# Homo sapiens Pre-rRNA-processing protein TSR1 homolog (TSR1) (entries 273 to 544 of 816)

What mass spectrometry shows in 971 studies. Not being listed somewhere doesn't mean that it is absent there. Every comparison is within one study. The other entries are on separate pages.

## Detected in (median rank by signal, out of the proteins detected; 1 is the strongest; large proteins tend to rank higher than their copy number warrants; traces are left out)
LN-18 cells | no. 1100 of 2300 (1 study)
metastatic pancreatic ductal adenocarcinoma tumor | no. 1900 of 7000 (1 study)
pluripotent stem cells | no. 1700 of 5600 (1 study)
AMO-1 cells | no. 1500 of 3900 (2 studies, 1300 to 1600)
iPSC-derived neurons | no. 2000 of 7500 (4 studies, 760 to 4500)
HPAF-II cells | no. 1600 of 4900 (1 study)
THP-1 cells | no. 1700 of 5500 (14 studies, middle half 1500 to 2000)
PNT1A cells | no. 1700 of 5300 (1 study)
MCF10A cells | no. 1600 of 4500 (10 studies, middle half 1200 to 2100)
HPAC cells | no. 1900 of 6100 (1 study)
LX-2 cells | no. 2000 of 7300 (2 studies, 2000 to 2100)
pancreatic stellate cells | no. 1500 of 4200 (1 study)
PC-3 cells | no. 1900 of 6400 (9 studies, middle half 1700 to 2700)
Hs 578T cells | no. 1800 of 5600 (2 studies, 1500 to 2100)
luminal progenitor cells | no. 1800 of 5800 (1 study)
HEK293T cells (Homo sapiens with Severe acute respiratory syndrome coronavirus 2) | no. 1700 of 5200 (1 study)
SK-HEP-1 cells | no. 1500 of 3600 (1 study)
SF188 cells | no. 1300 of 2800 (1 study)
A549-hACE2 cells (Homo sapiens with Severe acute respiratory syndrome coronavirus 2) | no. 2000 of 6700 (1 study)
Calu-3 cells (Homo sapiens with Severe acute respiratory syndrome coronavirus 2) | no. 2100 of 7400 (4 studies, 1400 to 2500)
THP-1 cells (Homo sapiens with Semliki Forest virus) | no. 1700 of 4900 (1 study)
K029A cells | no. 2000 of 6600 (1 study)
CCRF-CEM cells | no. 1500 of 3600 (1 study)
OV231 cells | no. 2100 of 7200 (1 study)
granulosa cells | no. 1900 of 5700 (1 study)
hTERT RPE-1 cells | no. 2100 of 7100 (3 studies, 1700 to 2400)
dermal microvascular endothelial cells | no. 2000 of 6700 (2 studies, 1900 to 2200)
U2OS cells | no. 1800 of 5400 (17 studies, middle half 1500 to 2100)
iPSC-derived astrocytes (Homo sapiens with JC polyomavirus) | no. 2200 of 7600 (1 study)
LS174T cells | no. 1700 of 4700 (2 studies, 1600 to 1800)
stem cell-derived cardiomyocyte aggregates | no. 1600 of 4000 (1 study)
PL-21 cells | no. 1900 of 5700 (1 study)
PeTa cells | no. 1500 of 3700 (1 study)
LN-229 cells | no. 1400 of 2900 (1 study)
HBEC3-KT cells | no. 1700 of 4600 (1 study)
HFFF2 cells | no. 2100 of 6700 (1 study)
MKL-1 cells (Homo sapiens with Merkel cell polyomavirus) | no. 1600 of 3900 (1 study)
H1688 cells | no. 1200 of 2200 (1 study)
ML-2 cells | no. 2000 of 5800 (1 study)
EA.hy926 cells | no. 2300 of 7900 (2 studies, 2100 to 2500)
MOLM-13 cells | no. 1800 of 4800 (4 studies, 1200 to 2000)
SeAx cells | no. 1500 of 3500 (1 study)
SKM-1 cells | no. 2000 of 6000 (1 study)
KG-1 cells | no. 2000 of 6000 (1 study)
MCF7 and T47D cells | no. 2200 of 7400 (1 study)
ECRF24 cells | no. 1500 of 3300 (1 study)
A549-hACE2 cells | no. 2100 of 6700 (1 study)
RPTEC/TERT1 cells | no. 1600 of 4000 (1 study)
MM6 cells | no. 2000 of 5900 (1 study)
MOLT-16 cells | no. 1500 of 3400 (1 study)
C1R cells | no. 1200 of 2200 (1 study)
MO3.13 cells | no. 1500 of 3200 (1 study)
bone marrow stromal stem cells | no. 1600 of 3700 (1 study)
WM239A cells | no. 2200 of 7200 (1 study)
COR-L24 cells | no. 2400 of 8500 (1 study)
umbilical vein endothelial cells | no. 2000 of 5600 (4 studies, 520 to 3000)
peripheral blood AML blasts | no. 2000 of 5500 (1 study)
iPSC-derived endothelial cells | no. 2200 of 6700 (1 study)
SaOS-2 cells | no. 1900 of 5400 (2 studies, 1500 to 2300)
T47D cells | no. 2000 of 5600 (5 studies, 1200 to 2200)
OCI-AML3 cells | no. 1800 of 4300 (3 studies, 1100 to 1800)
BT-20 cells | no. 2100 of 6000 (2 studies, 1900 to 2300)
NCI-H2030 cells | no. 2000 of 5600 (2 studies, 2000 to 2100)
A549-ACE2 cells (Homo sapiens with Severe acute respiratory syndrome-related coronavirus) | no. 2000 of 5700 (1 study)
HPB-ALL cells | no. 1500 of 3200 (1 study)
keratinocytes | no. 1800 of 4200 (4 studies, 1400 to 2700)
NCI-H292 cells | no. 1200 of 2000 (1 study)
T cells | no. 1800 of 4400 (5 studies, 780 to 2400)
bone marrow plasma cells | no. 1900 of 4900 (2 studies, 1600 to 2200)
epithelial cells | no. 1500 of 2900 (1 study)
placenta barrier model | no. 2300 of 7000 (1 study)
H226 cells | no. 1500 of 3100 (1 study)
brain endothelial cells | no. 2500 of 8500 (1 study)
PLB-985 cells | no. 2100 of 5900 (1 study)
Ewing sarcoma cells | no. 2400 of 7300 (1 study)
OVSAHO cells | no. 1900 of 5000 (1 study)
trophectoderm stem cells | no. 1500 of 3000 (1 study)
oral squamous cell carcinoma | no. 1900 of 4600 (1 study)
HFFF2 cells (Homo sapiens with Human betaherpesvirus 5) | no. 2300 of 6800 (1 study)
aortic smooth muscle cells | no. 2000 of 5300 (1 study)
SW1990 cells | no. 2300 of 7000 (1 study)
KCNR cells | no. 2600 of 8700 (1 study)
OCI cells | no. 1500 of 2900 (1 study)
OMM2.5 cells | no. 1600 of 3400 (1 study)
CD4+ T cells | no. 2500 of 7700 (2 studies, 2100 to 2800)
LM3 cells | no. 2000 of 5300 (1 study)
NCI-H1650 cells | no. 1600 of 3300 (1 study)
low-grade serous ovarian carcinoma cell lines | no. 2100 of 5500 (1 study)
NB4 cells | no. 2200 of 6000 (1 study)
451Lu cells | no. 1800 of 4000 (1 study)
KARPAS-45 cells | no. 1600 of 3400 (1 study)
SK-N-BE(2)-C cells | no. 1900 of 4700 (1 study)
SK-BR-3 cells | no. 2100 of 5600 (3 studies, 1100 to 3900)
acute myeloid leukemia cells | no. 1900 of 4300 (1 study)
HMEC-1 cells | no. 1600 of 3300 (1 study)
Caki-1 cells | no. 1500 of 2800 (2 studies)
MKN cells | no. 1300 of 2200 (1 study)
HSB-2 cells | no. 1600 of 3300 (1 study)
BT-474 cells | no. 2100 of 5600 (3 studies, 1900 to 2700)
colon organoids | no. 2100 of 5400 (2 studies, 1500 to 2700)
PEER cells | no. 1700 of 3400 (1 study)
AGS cells | no. 2100 of 5300 (3 studies, 1800 to 2200)
soleus muscle | no. 2200 of 5800 (1 study)
iPSC-derived astrocytes | no. 2400 of 6900 (2 studies, 1600 to 3200)
Ishikawa cells | no. 2400 of 6800 (1 study)
intermediate monocytes | no. 1900 of 4100 (1 study)
HUVEC | no. 2300 of 6500 (5 studies, 1700 to 3200)
hematopoietic stem cells | no. 1700 of 3500 (1 study)
N/TERT keratinocytes | no. 2000 of 4700 (1 study)
VM-Cub-1 cells | no. 1400 of 2400 (1 study)
dermal fibroblasts | no. 2200 of 5900 (5 studies, 810 to 2900)
143B cells | no. 2000 of 4500 (1 study)
pericytes | no. 2400 of 6500 (1 study)
MUTZ-3 cells | no. 1900 of 4200 (1 study)
SW48 cells | no. 1700 of 3400 (1 study)
Huh-7 Lunet cells | no. 1500 of 2700 (1 study)
activated CD4+ T cells | no. 1700 of 3400 (1 study)
AML blasts | no. 2300 of 5800 (2 studies, 1800 to 2700)
kidney endothelial cells | no. 2700 of 8500 (1 study)
olfactory neuroepithelial cells | no. 1600 of 2900 (1 study)
skin fibroblasts | no. 2000 of 4400 (7 studies, 1500 to 3100)
SK-N-BE(2) cells | no. 2400 of 6600 (2 studies)
glioblastoma cells | no. 2500 of 6800 (4 studies, 1100 to 3200)
HEL cells | no. 2200 of 5500 (1 study)
Mono-Mac-6 cells | no. 2300 of 6000 (1 study)
diffuse intrinsic pontine glioma cells | no. 1500 of 2600 (1 study)
SK-N-BE(2) cells (Homo sapiens with Human alphaherpesvirus 3) | no. 2200 of 5600 (1 study)
lung adenocarcinoma cells | no. 2500 of 7100 (2 studies, 630 to 4400)
Kasumi-1 cells | no. 2000 of 4500 (3 studies, 1700 to 2100)
OKF6/TERT1 cells | no. 1900 of 4100 (1 study)
RPE1 cells | no. 1900 of 3800 (4 studies, 1700 to 2000)
skeletal muscle fibers | no. 1500 of 2400 (1 study)
iPSC-derived myoblasts | no. 2300 of 5700 (1 study)
lung | no. 3000 of 9800 (2 studies, 2800 to 3200)
iPSC-derived macrophages | no. 2600 of 7200 (2 studies, 2300 to 2800)
SKOV3-IP1 cells | no. 2400 of 6300 (1 study)
fibroblasts | no. 2500 of 6800 (5 studies, 1600 to 3100)
SUIT-2 cells | no. 1500 of 2500 (1 study)
Caki-2 cells | no. 1800 of 3300 (1 study)
choroid plexus organoids | no. 2400 of 6300 (1 study)
ME-1 cells | no. 2300 of 5800 (1 study)
HPDE cells | no. 1600 of 2500 (1 study)
N/TERT-1 keratinocytes | no. 2600 of 6900 (1 study)
skin organoid epidermis | no. 2600 of 7100 (1 study)
H1975 cells | no. 1700 of 3000 (1 study)
enteroids | no. 2500 of 6300 (1 study)
head and neck squamous cell carcinoma tumor | no. 3000 of 9200 (1 study)
meibomian gland carcinoma cells | no. 1900 of 3800 (1 study)
intrahepatic cholangiocarcinoma cell lines | no. 1600 of 2700 (1 study)
IMR-90 cells | no. 2700 of 7500 (1 study)
iPSC-derived neural cells | no. 2900 of 8300 (1 study)
THP-1 cells (Homo sapiens with Mycobacterium marinum) | no. 1800 of 3100 (1 study)
NIH:OVCAR-3 cells | no. 2200 of 4900 (1 study)
leukemic stem/progenitor cells | no. 2800 of 7800 (1 study)
brainstem organoids | no. 1800 of 3000 (1 study)
aortic endothelial cells | no. 3000 of 8600 (1 study)
CD34+ bone marrow cells | no. 2100 of 4100 (1 study)
C3A cells | no. 1900 of 3400 (1 study)
SU-DIPGXIII cells | no. 1700 of 2600 (1 study)
OE33 cells | no. 2200 of 4600 (2 studies, 2100 to 2300)
peripheral blood leukemia cells | no. 2400 of 5600 (3 studies, 2000 to 2500)
kidney tubular epithelial cells | no. 3100 of 9200 (1 study)
HFF-1 cells | no. 2400 of 5400 (3 studies, 2400 to 3200)
MCF7-TR cells | no. 1800 of 3100 (1 study)
DKFZ-BT40 cells | no. 2500 of 5600 (1 study)
BeWo b30 cells | no. 2100 of 4000 (1 study)
lung endothelial cells | no. 3000 of 8500 (1 study)
Huh7 xenograft tumor (Homo sapiens with Mus musculus) | no. 2200 of 4400 (1 study)
MDA-MB-415 cells | no. 2100 of 4000 (1 study)
cancer-associated fibroblasts | no. 2700 of 6700 (2 studies, 1400 to 4000)
endothelial colony forming cells | no. 3000 of 8300 (1 study)
Burkitt lymphoma tumor | no. 2300 of 4900 (1 study)
induced neurons | no. 2700 of 6700 (4 studies, 1900 to 3300)
pancreatic islets | no. 2300 of 4700 (1 study)
podocytes | no. 1700 of 2700 (2 studies, 1600 to 1900)
ventricular zone | no. 1700 of 2600 (1 study)
retinal pigment epithelium | no. 2800 of 7100 (1 study)
melanoma | no. 2900 of 7400 (2 studies, 1500 to 4200)
UPMM3 cells | no. 1900 of 3200 (1 study)
DKFZ-BT66 cells | no. 2600 of 5700 (1 study)
BxPC-3 cells | no. 2000 of 3400 (2 studies)
medulloblastoma tumor | no. 3100 of 8300 (1 study)
pericytes (Homo sapiens with Human immunodeficiency virus 1 with Severe acute respiratory syndrome coronavirus 2) | no. 2700 of 6500 (1 study)
CaOV3 cells | no. 2400 of 5000 (1 study)
intestinal epithelial cell monolayers | no. 2500 of 5500 (1 study)
SW1463 cells | no. 3200 of 8600 (1 study)
SNU-387 cells | no. 2700 of 6300 (2 studies, 2600 to 2900)
NCI-H838 cells | no. 1900 of 3100 (1 study)
brain microvascular endothelial cells | no. 2400 of 4900 (5 studies, 2000 to 2800)
PEO1 cells | no. 2800 of 6300 (1 study)
KG-1a cells | no. 2700 of 6000 (1 study)
peripheral blood mononuclear cells | no. 2700 of 5900 (3 studies, 2500 to 3600)
organotypic epidermis | no. 2900 of 6700 (1 study)
breast tumor | no. 2400 of 4600 (5 studies, 1700 to 3000)
92-1 cells | no. 1900 of 2900 (1 study)
KGN cells | no. 2200 of 4100 (3 studies, 1900 to 2900)
mobilized peripheral blood CD34+ cells | no. 3200 of 8300 (1 study)
prostate cancer organoids | no. 3000 of 7100 (1 study)
UPMD2 cells | no. 2000 of 3200 (1 study)
pericytes (Homo sapiens with Severe acute respiratory syndrome coronavirus 2) | no. 2900 of 6500 (1 study)
Mast97 cells | no. 3300 of 8700 (1 study)
medulloblastoma | no. 3100 of 7700 (2 studies, 3000 to 3300)
valve interstitial cells | no. 3100 of 7600 (1 study)
liver endothelial cells | no. 3300 of 8400 (1 study)
HFF-1 cells (Homo sapiens with Human betaherpesvirus 5) | no. 2600 of 5100 (1 study)
trophoblast stem cells | no. 2600 of 5200 (2 studies, 2300 to 3000)
CD8+ CAR-T cells | no. 2900 of 6400 (1 study)
blood outgrowth endothelial cells | no. 3300 of 8300 (1 study)
SK-N-SH cells (Homo sapiens with Japanese encephalitis virus) | no. 2100 of 3200 (1 study)
SK-N-SH cells (Homo sapiens with West Nile virus) | no. 2100 of 3200 (1 study)
double-positive cells | no. 2800 of 5800 (1 study)
exocrine pancreas | no. 2800 of 5800 (2 studies, 1700 to 3900)
cerebral organoids | no. 3100 of 6800 (5 studies, 1800 to 3600)
liver sinusoidal endothelial cells | no. 3100 of 6800 (1 study)
dermal lymphatic endothelial cells | no. 2500 of 4600 (1 study)
urothelial tumoroids | no. 2300 of 3800 (1 study)
THP-1 macrophages | no. 2600 of 4900 (3 studies, 1900 to 3300)
lentoid bodies | no. 3500 of 8700 (1 study)
gingival fibroblasts (Homo sapiens with Human alphaherpesvirus 1) | no. 2700 of 5200 (1 study)
SK-N-SH cells | no. 2200 of 3300 (1 study)
synovial membrane | no. 3100 of 7000 (1 study)
induced regulatory T cells | no. 2200 of 3500 (1 study)
skin | no. 2700 of 5200 (3 studies, 2100 to 2900)
bronchial epithelial cells (Homo sapiens with Severe acute respiratory syndrome-related coronavirus) | no. 2800 of 5400 (1 study)
cultured adipocytes | no. 3000 of 6000 (1 study)
Capan-2 cells | no. 2700 of 4900 (1 study)
CuFi-5 cells | no. 2300 of 3700 (1 study)
MAST109 cells | no. 3600 of 8700 (1 study)
iPSC-derived podocytes | no. 2300 of 3400 (1 study)
mammary xenograft tumor (Homo sapiens with Mus musculus) | no. 3500 of 8100 (1 study)
OE19 cells | no. 2200 of 3200 (1 study)
neurons | no. 3000 of 5800 (1 study)
RH36 cells | no. 2600 of 4300 (1 study)
differentiated neural progenitor cells | no. 3000 of 5900 (1 study)
HGEK-16 gingival keratinocytes (Homo sapiens with Aggregatibacter aphrophilus with Aggregatibacter actinomycetemcomitans) | no. 2300 of 3300 (1 study)
naive T cells | no. 2900 of 5400 (1 study)
coronary artery smooth muscle cells | no. 2500 of 3800 (1 study)
cardiac endothelial cells | no. 3700 of 8400 (1 study)
telencephalic organoids | no. 3100 of 5900 (1 study)
bronchial epithelial cells | no. 3000 of 5500 (1 study)
OMM2.3 cells | no. 2300 of 3300 (1 study)
SK-OV-3 cells | no. 2800 of 4900 (2 studies, 2600 to 3000)
iPSC-derived retinal pigment epithelium | no. 3500 of 7600 (1 study)
KURAMOCHI cells | no. 2900 of 5100 (1 study)
esophagus | no. 3100 of 5900 (2 studies, 3000 to 3300)
urothelial tumor cells | no. 2500 of 3700 (1 study)
NBL-S cells | no. 2600 of 3900 (1 study)
BT40 cells | no. 2800 of 4600 (1 study)
NLF cells | no. 2500 of 3600 (1 study)
peripheral blood leukocytes | no. 2700 of 4100 (1 study)
HCC1937 cells | no. 2700 of 4100 (1 study)
blastocyst | no. 3200 of 5800 (1 study)
memory T cells | no. 3100 of 5500 (1 study)
dental pulp stem cells | no. 2800 of 4400 (1 study)
proximal tubular epithelial cells | no. 3400 of 6400 (1 study)
bronchial epithelial cells (Homo sapiens with Severe acute respiratory syndrome coronavirus 2) | no. 3100 of 5400 (1 study)
TT cells | no. 3800 of 8100 (1 study)
ovarian tumor | no. 3600 of 7300 (3 studies, 3400 to 3900)
cortical organoids | no. 3200 of 5500 (2 studies, 3000 to 3400)
pleura | no. 3200 of 5500 (1 study)
colorectal adenoma | no. 3400 of 6300 (2 studies, 3300 to 3500)
limbal epithelial stem cells | no. 2800 of 4100 (1 study)
CD4+ CAR-T cells | no. 3200 of 5100 (1 study)
CD4+CCR6+ T cells | no. 3200 of 5000 (1 study)
lung tumor | no. 3400 of 5700 (4 studies, 2300 to 3800)
Merkel cell carcinoma xenograft tumor (Homo sapiens with Mus musculus) | no. 4700 of 11000 (1 study)
breast | no. 3700 of 6600 (2 studies, 2400 to 5000)
astrocytes | no. 3400 of 5600 (1 study)
liver metastasis | no. 3800 of 7000 (1 study)
LGG275 astrocytoma cells | no. 3300 of 5300 (1 study)
astrocytes (Homo sapiens with Human immunodeficiency virus 1 with Severe acute respiratory syndrome coronavirus 2) | no. 3400 of 5600 (1 study)
coronary artery endothelial cells | no. 3200 of 4800 (1 study)